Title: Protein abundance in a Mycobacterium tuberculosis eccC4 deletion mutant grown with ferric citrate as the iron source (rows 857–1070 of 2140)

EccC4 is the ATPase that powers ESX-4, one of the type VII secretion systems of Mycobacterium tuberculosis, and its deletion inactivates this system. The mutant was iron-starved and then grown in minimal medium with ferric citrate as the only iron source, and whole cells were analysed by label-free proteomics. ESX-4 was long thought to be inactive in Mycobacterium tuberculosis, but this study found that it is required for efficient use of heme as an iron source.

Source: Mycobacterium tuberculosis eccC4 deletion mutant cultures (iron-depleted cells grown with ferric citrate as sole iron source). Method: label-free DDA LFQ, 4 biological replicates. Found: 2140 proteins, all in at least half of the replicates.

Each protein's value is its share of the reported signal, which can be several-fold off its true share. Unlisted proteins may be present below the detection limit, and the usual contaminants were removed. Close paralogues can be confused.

{"gene": "Rv2294", "protein": "Putative cystathionine beta-lyase", "share (ppm)": 110, "detected in": "4/4"}
{"gene": "Rv2915c", "protein": "Uncharacterized protein Rv2915c", "share (ppm)": 110, "detected in": "4/4"}
{"gene": "carB", "protein": "Carbamoyl phosphate synthase large chain", "share (ppm)": 110, "detected in": "4/4"}
{"gene": "mscR", "protein": "S-nitrosomycothiol reductase MscR", "share (ppm)": 110, "detected in": "4/4"}
{"gene": "moeA1", "protein": "Molybdopterin molybdenumtransferase 1", "share (ppm)": 110, "detected in": "4/4"}
{"gene": "acyP", "protein": "Acylphosphatase", "share (ppm)": 110, "detected in": "4/4"}
{"gene": "Rv0484c", "protein": "Uncharacterized oxidoreductase Rv0484c", "share (ppm)": 110, "detected in": "4/4"}
{"gene": "Rv1856c", "protein": "Putative oxidoreductase Rv1856c", "share (ppm)": 110, "detected in": "4/4"}
{"gene": "priA", "protein": "Phosphoribosyl isomerase A", "share (ppm)": 110, "detected in": "4/4"}
{"gene": "Rv1191", "protein": "Conserved protein", "share (ppm)": 110, "detected in": "4/4"}
{"gene": "sirR", "protein": "Probable transcriptional repressor SirR", "share (ppm)": 110, "detected in": "4/4"}
{"gene": "Rv0774c", "protein": "Acyl-CoA:diacylglycerol acyltransferase", "share (ppm)": 110, "detected in": "4/4"}
{"gene": "add", "protein": "Adenosine deaminase", "share (ppm)": 110, "detected in": "4/4"}
{"gene": "Rv0760c", "protein": "Conserved protein", "share (ppm)": 110, "detected in": "4/4"}
{"gene": "pepE", "protein": "Probable dipeptidase PepE", "share (ppm)": 110, "detected in": "4/4"}
{"gene": "ilvH", "protein": "Putative acetolactate synthase small subunit", "share (ppm)": 110, "detected in": "4/4"}
{"gene": "glf", "protein": "UDP-galactopyranose mutase", "share (ppm)": 110, "detected in": "4/4"}
{"gene": "car", "protein": "Carboxylic acid reductase", "share (ppm)": 110, "detected in": "4/4"}
{"gene": "Rv2520c", "protein": "Possible conserved membrane protein", "share (ppm)": 110, "detected in": "4/4"}
{"gene": "Rv0063", "protein": "Possible oxidoreductase", "share (ppm)": 110, "detected in": "4/4"}
{"gene": "bioB", "protein": "Biotin synthase", "share (ppm)": 110, "detected in": "4/4"}
{"gene": "Rv0426c", "protein": "Possible transmembrane protein", "share (ppm)": 110, "detected in": "4/4"}
{"gene": "sigK", "protein": "ECF RNA polymerase sigma factor SigK", "share (ppm)": 110, "detected in": "4/4"}
{"gene": "Rv1192", "protein": "Alpha/beta hydrolase", "share (ppm)": 110, "detected in": "4/4"}
{"gene": "mpt70", "protein": "Immunogenic protein MPT70", "share (ppm)": 110, "detected in": "4/4"}
{"gene": "accA1", "protein": "Biotin-dependent 3-methylcrotonyl-coenzyme A carboxylase alpha1 subunit", "share (ppm)": 110, "detected in": "4/4"}
{"gene": "tyrA", "protein": "Prephenate dehydrogenase", "share (ppm)": 110, "detected in": "4/4"}
{"gene": "pyrB", "protein": "Aspartate carbamoyltransferase catalytic subunit", "share (ppm)": 110, "detected in": "4/4"}
{"gene": "Rv3120", "protein": "Methyltransf_25 domain-containing protein", "share (ppm)": 110, "detected in": "4/4"}
{"gene": "Rv0307c", "protein": "Uncharacterized protein", "share (ppm)": 110, "detected in": "4/4"}
{"gene": "dxr", "protein": "1-deoxy-D-xylulose 5-phosphate reductoisomerase", "share (ppm)": 110, "detected in": "4/4"}
{"gene": "lprF", "protein": "Putative diacylated glycolipid transporter LprF", "share (ppm)": 110, "detected in": "4/4"}
{"gene": "icd-1", "protein": "Isocitrate dehydrogenase [NADP] 1", "share (ppm)": 110, "detected in": "4/4"}
{"gene": "pcd", "protein": "Probable piperideine-6-carboxilic acid dehydrogenase Pcd (Piperideine-6-carboxylate dehydrogenase)", "share (ppm)": 110, "detected in": "4/4"}
{"gene": "Rv2175c", "protein": "DNA-binding protein Rv2175c", "share (ppm)": 110, "detected in": "4/4"}
{"gene": "glpD2", "protein": "Glycerol-3-phosphate dehydrogenase 2", "share (ppm)": 110, "detected in": "4/4"}
{"gene": "Rv1269c", "protein": "Protein Rv1269c", "share (ppm)": 100, "detected in": "4/4"}
{"gene": "ispE", "protein": "4-diphosphocytidyl-2-C-methyl-D-erythritol kinase", "share (ppm)": 100, "detected in": "4/4"}
{"gene": "Rv1700", "protein": "ADP-ribose pyrophosphatase", "share (ppm)": 100, "detected in": "4/4"}
{"gene": "Rv0265c", "protein": "Probable periplasmic iron-transport lipoprotein", "share (ppm)": 100, "detected in": "4/4"}
{"gene": "ggtA", "protein": "Probable bifunctional acylase GgtA: cephalosporin acylase (GL-7ACA acylase) + gamma-glutamyltranspeptidase (GGT)", "share (ppm)": 100, "detected in": "4/4"}
{"gene": "hemD", "protein": "Probable uroporphyrin-III C-methyltransferase HemD (Uroporphyrinogen III methylase) (Urogen III methylase) (SUMT) (Urogen III methylase) (UROM)", "share (ppm)": 100, "detected in": "4/4"}
{"gene": "nat", "protein": "Arylamine N-acetyltransferase", "share (ppm)": 100, "detected in": "4/4"}
{"gene": "orn", "protein": "Oligoribonuclease", "share (ppm)": 100, "detected in": "4/4"}
{"gene": "Rv3210c", "protein": "Conserved protein", "share (ppm)": 100, "detected in": "4/4"}
{"gene": "Rv0347", "protein": "Probable conserved membrane protein", "share (ppm)": 100, "detected in": "4/4"}
{"gene": "trmD", "protein": "tRNA (guanine-N(1)-)-methyltransferase", "share (ppm)": 100, "detected in": "4/4"}
{"gene": "Rv2037c", "protein": "Conserved transmembrane protein", "share (ppm)": 100, "detected in": "4/4"}
{"gene": "Rv2731", "protein": "Conserved alanine and arginine rich protein", "share (ppm)": 100, "detected in": "4/4"}
{"gene": "Rv3777", "protein": "Probable oxidoreductase", "share (ppm)": 100, "detected in": "4/4"}
{"gene": "hip1", "protein": "Serine protease Hip1", "share (ppm)": 100, "detected in": "4/4"}
{"gene": "hemB", "protein": "Delta-aminolevulinic acid dehydratase", "share (ppm)": 100, "detected in": "4/4"}
{"gene": "Rv2260", "protein": "Lactamase_B domain-containing protein", "share (ppm)": 100, "detected in": "4/4"}
{"gene": "Rv3755c", "protein": "Conserved protein", "share (ppm)": 100, "detected in": "4/4"}
{"gene": "ptpB", "protein": "Triple specificity protein phosphatase PtpB", "share (ppm)": 100, "detected in": "4/4"}
{"gene": "Rv3796", "protein": "Conserved protein", "share (ppm)": 100, "detected in": "4/4"}
{"gene": "embR", "protein": "Transcriptional regulatory protein EmbR", "share (ppm)": 100, "detected in": "4/4"}
{"gene": "aspS", "protein": "Aspartate--tRNA(Asp/Asn) ligase", "share (ppm)": 100, "detected in": "4/4"}
{"gene": "Rv2135c", "protein": "Conserved protein", "share (ppm)": 100, "detected in": "4/4"}
{"gene": "Rv0455c", "protein": "Conserved protein", "share (ppm)": 100, "detected in": "4/4"}
{"gene": "espL", "protein": "ESX-1 secretion-associated protein EspL", "share (ppm)": 100, "detected in": "4/4"}
{"gene": "cinA", "protein": "CinA-like protein", "share (ppm)": 100, "detected in": "4/4"}
{"gene": "mviN", "protein": "Probable peptidoglycan biosynthesis protein MviN", "share (ppm)": 100, "detected in": "4/4"}
{"gene": "Rv3850", "protein": "Conserved protein", "share (ppm)": 99, "detected in": "4/4"}
{"gene": "ftsH", "protein": "ATP-dependent zinc metalloprotease FtsH", "share (ppm)": 99, "detected in": "4/4"}
{"gene": "hsaG", "protein": "Propanal dehydrogenase (CoA-propanoylating)", "share (ppm)": 99, "detected in": "4/4"}
{"gene": "Rv0338c", "protein": "Probable iron-sulfur-binding reductase", "share (ppm)": 99, "detected in": "4/4"}
{"gene": "Rv0250c", "protein": "Uncharacterized protein Rv0250c", "share (ppm)": 99, "detected in": "4/4"}
{"gene": "csd", "protein": "Probable cysteine desulfurase", "share (ppm)": 99, "detected in": "4/4"}
{"gene": "cobT", "protein": "Nicotinate-nucleotide--dimethylbenzimidazole phosphoribosyltransferase", "share (ppm)": 99, "detected in": "4/4"}
{"gene": "plcA", "protein": "Phospholipase C A", "share (ppm)": 98, "detected in": "4/4"}
{"gene": "Rv2230c", "protein": "GTP cyclohydrolase 1 type 2 homolog", "share (ppm)": 98, "detected in": "4/4"}
{"gene": "pks6", "protein": "Probable membrane bound polyketide synthase Pks6", "share (ppm)": 98, "detected in": "4/4"}
{"gene": "Rv0479c", "protein": "Uncharacterized protein Rv0479c", "share (ppm)": 98, "detected in": "4/4"}
{"gene": "Rv2714", "protein": "Conserved alanine and leucine rich protein", "share (ppm)": 97, "detected in": "4/4"}
{"gene": "Rv3143", "protein": "Uncharacterized response regulatory protein Rv3143", "share (ppm)": 97, "detected in": "4/4"}
{"gene": "glnB", "protein": "Nitrogen regulatory protein P-II", "share (ppm)": 96, "detected in": "4/4"}
{"gene": "Rv3818", "protein": "Putative Rieske 2Fe-2S iron-sulfur protein Rv3818", "share (ppm)": 96, "detected in": "4/4"}
{"gene": "tyrS", "protein": "Tyrosine--tRNA ligase", "share (ppm)": 96, "detected in": "4/4"}
{"gene": "nnr", "protein": "Bifunctional NAD(P)H-hydrate repair enzyme Nnr", "share (ppm)": 96, "detected in": "4/4"}
{"gene": "eccC5", "protein": "ESX-5 secretion system protein EccC5", "share (ppm)": 96, "detected in": "4/4"}
{"gene": "Rv0954", "protein": "34 kDa antigenic protein homolog", "share (ppm)": 96, "detected in": "2/4"}
{"gene": "Rv1866", "protein": "Probable CoA-transferase Rv1866", "share (ppm)": 96, "detected in": "4/4"}
{"gene": "sugC", "protein": "Trehalose import ATP-binding protein SugC", "share (ppm)": 96, "detected in": "4/4"}
{"gene": "fadE21", "protein": "Probable acyl-CoA dehydrogenase FadE21", "share (ppm)": 96, "detected in": "4/4"}
{"gene": "glmM", "protein": "Phosphoglucosamine mutase", "share (ppm)": 96, "detected in": "4/4"}
{"gene": "punA", "protein": "Purine nucleoside phosphorylase", "share (ppm)": 96, "detected in": "4/4"}
{"gene": "menD", "protein": "2-succinyl-5-enolpyruvyl-6-hydroxy-3-cyclohexene-1-carboxylate synthase", "share (ppm)": 95, "detected in": "4/4"}
{"gene": "mtcA2", "protein": "Carbonic anhydrase 2", "share (ppm)": 95, "detected in": "4/4"}
{"gene": "mbtE", "protein": "Mycobactin synthetase protein B", "share (ppm)": 95, "detected in": "4/4"}
{"gene": "dapC", "protein": "Probable N-succinyldiaminopimelate aminotransferase DapC", "share (ppm)": 95, "detected in": "4/4"}
{"gene": "mce1F", "protein": "Mce-family protein Mce1F", "share (ppm)": 95, "detected in": "4/4"}
{"gene": "bagB", "protein": "ATPase BagB", "share (ppm)": 95, "detected in": "4/4"}
{"gene": "pptH", "protein": "[Acyl-carrier-protein] phosphodiesterase PptH", "share (ppm)": 95, "detected in": "4/4"}
{"gene": "Rv1546", "protein": "Uncharacterized protein Rv1546", "share (ppm)": 95, "detected in": "4/4"}
{"gene": "Rv3572", "protein": "Secreted protein", "share (ppm)": 94, "detected in": "4/4"}
{"gene": "Rv1429", "protein": "Conserved protein", "share (ppm)": 94, "detected in": "4/4"}
{"gene": "Rv2305", "protein": "Uncharacterized protein Rv2305", "share (ppm)": 94, "detected in": "4/4"}
{"gene": "hsaF", "protein": "4-hydroxy-2-oxohexanoate aldolase", "share (ppm)": 93, "detected in": "4/4"}
{"gene": "sthA", "protein": "Probable soluble pyridine nucleotide transhydrogenase", "share (ppm)": 93, "detected in": "4/4"}
{"gene": "phoU2", "protein": "Phosphate-specific transport system accessory protein PhoU homolog 2", "share (ppm)": 93, "detected in": "4/4"}
{"gene": "Rv0939", "protein": "Possible bifunctional enzyme: 2-hydroxyhepta-2,4-diene-1,7-dioate isomerase (HHDD isomerase) + cyclase/dehydrase", "share (ppm)": 93, "detected in": "4/4"}
{"gene": "rimP", "protein": "Ribosome maturation factor RimP", "share (ppm)": 92, "detected in": "4/4"}
{"gene": "birA", "protein": "Biotin--[acetyl-CoA-carboxylase] ligase", "share (ppm)": 92, "detected in": "4/4"}
{"gene": "Rv0081", "protein": "Uncharacterized HTH-type transcriptional regulator Rv0081", "share (ppm)": 92, "detected in": "4/4"}
{"gene": "atsA", "protein": "Possible arylsulfatase AtsA (Aryl-sulfate sulphohydrolase) (Arylsulphatase)", "share (ppm)": 92, "detected in": "4/4"}
{"gene": "coaD", "protein": "Phosphopantetheine adenylyltransferase", "share (ppm)": 92, "detected in": "4/4"}
{"gene": "Rv2952", "protein": "Phthiotriol/phenolphthiotriol dimycocerosates methyltransferase", "share (ppm)": 92, "detected in": "4/4"}
{"gene": "blaC", "protein": "Beta-lactamase", "share (ppm)": 91, "detected in": "4/4"}
{"gene": "regX3", "protein": "Sensory transduction protein RegX3", "share (ppm)": 91, "detected in": "4/4"}
{"gene": "lppY", "protein": "Probable conserved lipoprotein LppY", "share (ppm)": 91, "detected in": "4/4"}
{"gene": "tgs1", "protein": "Probable diacyglycerol O-acyltransferase tgs1", "share (ppm)": 90, "detected in": "4/4"}
{"gene": "rpe", "protein": "Ribulose-phosphate 3-epimerase", "share (ppm)": 90, "detected in": "4/4"}
{"gene": "nuoB", "protein": "NADH-quinone oxidoreductase subunit B", "share (ppm)": 90, "detected in": "4/4"}
{"gene": "eccB1", "protein": "ESX-1 secretion system ATPase EccB1", "share (ppm)": 90, "detected in": "4/4"}
{"gene": "lppC", "protein": "Putative lipoprotein LppC", "share (ppm)": 90, "detected in": "4/4"}
{"gene": "secE", "protein": "Protein translocase subunit SecE", "share (ppm)": 90, "detected in": "4/4"}
{"gene": "mmpL3", "protein": "Trehalose monomycolate exporter MmpL3", "share (ppm)": 90, "detected in": "4/4"}
{"gene": "trmI", "protein": "tRNA (adenine(58)-N(1))-methyltransferase TrmI", "share (ppm)": 90, "detected in": "4/4"}
{"gene": "aroB", "protein": "3-dehydroquinate synthase", "share (ppm)": 90, "detected in": "4/4"}
{"gene": "nrdB", "protein": "R2-like ligand binding oxidase", "share (ppm)": 89, "detected in": "4/4"}
{"gene": "lprK", "protein": "Possible Mce-family lipoprotein LprK (Mce-family lipoprotein Mce1E)", "share (ppm)": 89, "detected in": "4/4"}
{"gene": "hisC", "protein": "Histidinol-phosphate aminotransferase", "share (ppm)": 89, "detected in": "4/4"}
{"gene": "accD3", "protein": "Probable biotin-dependent acyl-coenzyme A carboxylase beta3 subunit", "share (ppm)": 89, "detected in": "4/4"}
{"gene": "rbfA", "protein": "Ribosome-binding factor A", "share (ppm)": 89, "detected in": "4/4"}
{"gene": "apt", "protein": "Adenine phosphoribosyltransferase", "share (ppm)": 89, "detected in": "4/4"}
{"gene": "Rv1261c", "protein": "F420H(2)-dependent quinone reductase Rv1261c", "share (ppm)": 89, "detected in": "4/4"}
{"gene": "hsdM", "protein": "Site-specific DNA-methyltransferase (adenine-specific)", "share (ppm)": 89, "detected in": "2/4"}
{"gene": "Rv0075", "protein": "Probable aminotransferase", "share (ppm)": 88, "detected in": "4/4"}
{"gene": "espH", "protein": "ESX-1 secretion-associated protein EspH", "share (ppm)": 88, "detected in": "4/4"}
{"gene": "suhB", "protein": "Inositol-1-monophosphatase SuhB", "share (ppm)": 88, "detected in": "4/4"}
{"gene": "Rv3603c", "protein": "Conserved hypothetical alanine and leucine rich protein", "share (ppm)": 88, "detected in": "4/4"}
{"gene": "Rv0178", "protein": "Probable conserved Mce associated membrane protein", "share (ppm)": 88, "detected in": "4/4"}
{"gene": "Rv0123", "protein": "Uncharacterized protein", "share (ppm)": 87, "detected in": "4/4"}
{"gene": "eccB3", "protein": "ESX-3 secretion system ATPase EccB3", "share (ppm)": 87, "detected in": "4/4"}
{"gene": "mshC", "protein": "L-cysteine:1D-myo-inositol 2-amino-2-deoxy-alpha-D-glucopyranoside ligase", "share (ppm)": 87, "detected in": "4/4"}
{"gene": "Rv3273", "protein": "Carbonic anhydrase", "share (ppm)": 87, "detected in": "4/4"}
{"gene": "fadD1", "protein": "Possible fatty-acid-CoA ligase FadD1 (Fatty-acid-CoA synthetase) (Fatty-acid-CoA synthase)", "share (ppm)": 86, "detected in": "4/4"}
{"gene": "Rv2525c", "protein": "Putative peptidoglycan hydrolase Rv2525c", "share (ppm)": 86, "detected in": "4/4"}
{"gene": "mmpL5", "protein": "Siderophore exporter MmpL5", "share (ppm)": 86, "detected in": "4/4"}
{"gene": "parB", "protein": "Probable chromosome-partitioning protein ParB", "share (ppm)": 86, "detected in": "4/4"}
{"gene": "mfd", "protein": "Transcription-repair-coupling factor", "share (ppm)": 86, "detected in": "4/4"}
{"gene": "Rv0940c", "protein": "Uncharacterized protein Rv0940c", "share (ppm)": 85, "detected in": "4/4"}
{"gene": "hsaD", "protein": "4,5:9,10-diseco-3-hydroxy-5,9,17-trioxoandrosta-1(10),2-diene-4-oate hydrolase", "share (ppm)": 85, "detected in": "4/4"}
{"gene": "ilvB1", "protein": "Acetolactate synthase large subunit IlvB1", "share (ppm)": 85, "detected in": "4/4"}
{"gene": "fadE8", "protein": "Probable acyl-CoA dehydrogenase FadE8", "share (ppm)": 85, "detected in": "4/4"}
{"gene": "Rv1864c", "protein": "Conserved protein", "share (ppm)": 85, "detected in": "4/4"}
{"gene": "lipD", "protein": "Probable lipase LipD", "share (ppm)": 85, "detected in": "4/4"}
{"gene": "Rv3295", "protein": "Probable transcriptional regulatory protein (Probably TetR-family)", "share (ppm)": 85, "detected in": "4/4"}
{"gene": "prfA", "protein": "Peptide chain release factor 1", "share (ppm)": 84, "detected in": "4/4"}
{"gene": "Rv3272", "protein": "Probable fatty acyl-CoA transferase Rv3272", "share (ppm)": 84, "detected in": "4/4"}
{"gene": "argF", "protein": "Ornithine carbamoyltransferase", "share (ppm)": 84, "detected in": "4/4"}
{"gene": "recA", "protein": "Protein RecA", "share (ppm)": 84, "detected in": "4/4"}
{"gene": "pafB", "protein": "Protein PafB", "share (ppm)": 84, "detected in": "4/4"}
{"gene": "Rv0812", "protein": "Bifunctional aminodeoxychorismate lyase / D-amino acid transaminase", "share (ppm)": 83, "detected in": "4/4"}
{"gene": "Rv1533", "protein": "Putative monooxygenase Rv1533", "share (ppm)": 83, "detected in": "4/4"}
{"gene": "Rv1751", "protein": "Probable oxidoreductase", "share (ppm)": 83, "detected in": "4/4"}
{"gene": "Rv1680", "protein": "Phosphate ABC transporter substrate-binding protein", "share (ppm)": 83, "detected in": "4/4"}
{"gene": "fmt", "protein": "Methionyl-tRNA formyltransferase", "share (ppm)": 83, "detected in": "4/4"}
{"gene": "Rv3193c", "protein": "UPF0182 protein Rv3193c", "share (ppm)": 83, "detected in": "4/4"}
{"gene": "fadB5", "protein": "Possible oxidoreductase FadB5", "share (ppm)": 83, "detected in": "4/4"}
{"gene": "fbiC", "protein": "FO synthase", "share (ppm)": 83, "detected in": "4/4"}
{"gene": "Rv3856c", "protein": "POLIIIAc domain-containing protein", "share (ppm)": 83, "detected in": "4/4"}
{"gene": "lipF", "protein": "Carboxylesterase/phospholipase LipF", "share (ppm)": 83, "detected in": "4/4"}
{"gene": "Rv1874", "protein": "EthD domain-containing protein", "share (ppm)": 82, "detected in": "4/4"}
{"gene": "ddl", "protein": "D-alanine--D-alanine ligase", "share (ppm)": 82, "detected in": "4/4"}
{"gene": "Rv0877", "protein": "Uncharacterized protein Rv0877", "share (ppm)": 82, "detected in": "4/4"}
{"gene": "mazG", "protein": "Nucleoside triphosphate pyrophosphohydrolase", "share (ppm)": 82, "detected in": "4/4"}
{"gene": "cysS", "protein": "Cysteine--tRNA ligase", "share (ppm)": 82, "detected in": "4/4"}
{"gene": "Rv2750", "protein": "Uncharacterized oxidoreductase Rv2750", "share (ppm)": 82, "detected in": "4/4"}
{"gene": "Rv0331", "protein": "Possible dehydrogenase/reductase", "share (ppm)": 82, "detected in": "4/4"}
{"gene": "Rv0712", "protein": "Formylglycine-generating enzyme", "share (ppm)": 81, "detected in": "4/4"}
{"gene": "fadE1", "protein": "Probable acyl-CoA dehydrogenase FadE1", "share (ppm)": 81, "detected in": "4/4"}
{"gene": "Rv3888c", "protein": "Probable conserved membrane protein", "share (ppm)": 81, "detected in": "4/4"}
{"gene": "bpa", "protein": "Bacterial proteasome activator", "share (ppm)": 81, "detected in": "4/4"}
{"gene": "Rv1778c", "protein": "Uncharacterized protein", "share (ppm)": 81, "detected in": "4/4"}
{"gene": "arfA", "protein": "Peptidoglycan-binding protein ArfA", "share (ppm)": 81, "detected in": "4/4"}
{"gene": "lipJ", "protein": "Bifunctional lipase/adenylate cyclase LipJ", "share (ppm)": 81, "detected in": "4/4"}
{"gene": "pepA", "protein": "Probable cytosol aminopeptidase", "share (ppm)": 81, "detected in": "4/4"}
{"gene": "papA2", "protein": "Trehalose-2-sulfate acyltransferase PapA2", "share (ppm)": 80, "detected in": "4/4"}
{"gene": "Rv0120c", "protein": "Elongation factor G-like protein", "share (ppm)": 80, "detected in": "4/4"}
{"gene": "dacB2", "protein": "D-alanyl-D-alanine carboxypeptidase DacB2", "share (ppm)": 80, "detected in": "4/4"}
{"gene": "pknH", "protein": "Serine/threonine-protein kinase PknH", "share (ppm)": 80, "detected in": "4/4"}
{"gene": "Rv1847", "protein": "Putative esterase Rv1847", "share (ppm)": 80, "detected in": "4/4"}
{"gene": "Rv1627c", "protein": "Probable nonspecific lipid-transfer protein", "share (ppm)": 80, "detected in": "4/4"}
{"gene": "papA5", "protein": "Phthiocerol/phthiodiolone dimycocerosyl transferase", "share (ppm)": 80, "detected in": "4/4"}
{"gene": "cwsA", "protein": "Cell wall synthesis protein CwsA", "share (ppm)": 80, "detected in": "4/4"}
{"gene": "Rv3548c", "protein": "Probable short-chain type dehydrogenase/reductase", "share (ppm)": 80, "detected in": "4/4"}
{"gene": "lpdA", "protein": "NAD(P)H dehydrogenase (quinone)", "share (ppm)": 80, "detected in": "4/4"}
{"gene": "Rv3015c", "protein": "Meth_synt_2 domain-containing protein", "share (ppm)": 79, "detected in": "4/4"}
{"gene": "mce1B", "protein": "Mce-family protein Mce1B", "share (ppm)": 79, "detected in": "4/4"}
{"gene": "Rv0394c", "protein": "Possible secreted protein", "share (ppm)": 79, "detected in": "4/4"}
{"gene": "Rv0158", "protein": "Probable transcriptional regulatory protein (Possibly TetR-family)", "share (ppm)": 79, "detected in": "4/4"}
{"gene": "eccB5", "protein": "ESX-5 secretion system ATPase EccB5", "share (ppm)": 79, "detected in": "4/4"}
{"gene": "Rv0538", "protein": "Possible conserved membrane protein", "share (ppm)": 79, "detected in": "4/4"}
{"gene": "coaX", "protein": "Type III pantothenate kinase", "share (ppm)": 79, "detected in": "4/4"}
{"gene": "murD", "protein": "UDP-N-acetylmuramoylalanine--D-glutamate ligase", "share (ppm)": 79, "detected in": "4/4"}
{"gene": "fadD14", "protein": "Probable medium chain fatty-acid-CoA ligase FadD14 (Fatty-acid-CoA synthetase) (Fatty-acid-CoA synthase)", "share (ppm)": 79, "detected in": "4/4"}
{"gene": "rskA", "protein": "Anti-sigma-K factor RskA", "share (ppm)": 79, "detected in": "4/4"}
{"gene": "hisS", "protein": "Histidine--tRNA ligase", "share (ppm)": 78, "detected in": "4/4"}
{"gene": "lipC", "protein": "Esterase LipC", "share (ppm)": 78, "detected in": "4/4"}
{"gene": "Rv1480", "protein": "Uncharacterized protein Rv1480", "share (ppm)": 78, "detected in": "4/4"}
{"gene": "mbtB", "protein": "Phenyloxazoline synthase MbtB", "share (ppm)": 78, "detected in": "4/4"}
{"gene": "Rv0339c", "protein": "Possible transcriptional regulatory protein", "share (ppm)": 78, "detected in": "4/4"}
{"gene": "Rv3404c", "protein": "dTDP-4-amino-4,6-dideoxyglucose formyltransferase", "share (ppm)": 78, "detected in": "4/4"}
{"gene": "Rv3529c", "protein": "Sulfotransferase", "share (ppm)": 77, "detected in": "4/4"}
{"gene": "Rv1257c", "protein": "Probable oxidoreductase", "share (ppm)": 77, "detected in": "4/4"}
{"gene": "plcB", "protein": "Phospholipase C B", "share (ppm)": 77, "detected in": "4/4"}
{"gene": "Rv1507c", "protein": "Uncharacterized protein Rv1507c", "share (ppm)": 77, "detected in": "4/4"}
{"gene": "Rv3726", "protein": "Possible dehydrogenase", "share (ppm)": 77, "detected in": "4/4"}
{"gene": "Rv0045c", "protein": "Esterase Rv0045c", "share (ppm)": 77, "detected in": "4/4"}
{"gene": "Rv1061", "protein": "Conserved protein", "share (ppm)": 77, "detected in": "4/4"}
{"gene": "Rv1556", "protein": "Uncharacterized HTH-type transcriptional regulator Rv1556", "share (ppm)": 77, "detected in": "4/4"}
{"gene": "yajC", "protein": "Sec translocon accessory complex subunit YajC", "share (ppm)": 77, "detected in": "4/4"}